# CYCT1-5 – Cyclin-T1-5, Arabidopsis thaliana

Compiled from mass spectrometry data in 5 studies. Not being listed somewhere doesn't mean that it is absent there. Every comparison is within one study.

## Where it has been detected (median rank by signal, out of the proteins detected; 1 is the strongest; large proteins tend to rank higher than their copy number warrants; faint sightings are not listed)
- seedling — no. 3600 of 5400 (2 studies, 3300 to 3900)

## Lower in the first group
- nitrogen starvation vs control with nitrogen, in Arabidopsis thaliana Col-0 plants: 4.4-fold (n=4)
- nitrogen starvation vs control with nitrogen, in atg5 knockout, in Arabidopsis thaliana plants: 7.7-fold (n=4)
- nitrogen starvation vs control with nitrogen, in atg7 knockout, in Arabidopsis thaliana plants: 11-fold (n=4)
- nitrogen starvation vs control with nitrogen, in atg8 nine-gene mutant, in Arabidopsis thaliana plants: 2.7-fold (n=4)

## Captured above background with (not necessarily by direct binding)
- RSB-TurboID pull-down vs YFP-TurboID control, in streptavidin pull-downs from biotin-treated Arabidopsis thaliana seedlings expressing TurboID fusions: quantified only in RSB-TD (n=3)

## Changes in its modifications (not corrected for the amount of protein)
- S421 phosphorylation (Q9FKE6): phosphite vs phosphate-starved, in Arabidopsis thaliana suspension cell cultures: 2.6-fold lower (n=3)
- S423 phosphorylation (Q9FKE6): phosphite vs phosphate-starved, in Arabidopsis thaliana suspension cell cultures: 2.2-fold lower (n=3)